**Drosophila melanogaster btz (Protein CASC3) [A0A0B4KH64]**

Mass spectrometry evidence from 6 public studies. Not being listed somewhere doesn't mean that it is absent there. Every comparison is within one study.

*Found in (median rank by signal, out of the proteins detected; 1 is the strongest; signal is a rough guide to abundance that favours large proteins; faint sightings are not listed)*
testis — rank 2000 of 5700 (1 study)
larva — rank 2500 of 5000 (1 study)
head — rank 2900 of 5800 (2 studies, 2800 to 3000)
prepupa — rank 3900 of 6900 (1 study)

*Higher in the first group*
indirect flight muscles of adult Drosophila melanogaster | salm knockdown vs wild type | 1.9-fold (n=2)

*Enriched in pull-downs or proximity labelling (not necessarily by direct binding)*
anti-GFP pull-downs from ovaries of transgenic Drosophila melanogaster flies | eIF4AIII-GFP pull-down vs GFP alone | quantified only in eIF4AIII (n=3)

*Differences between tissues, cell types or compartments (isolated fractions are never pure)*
Drosophila melanogaster | jump muscle vs flight muscle | 1.5-fold higher (n=2)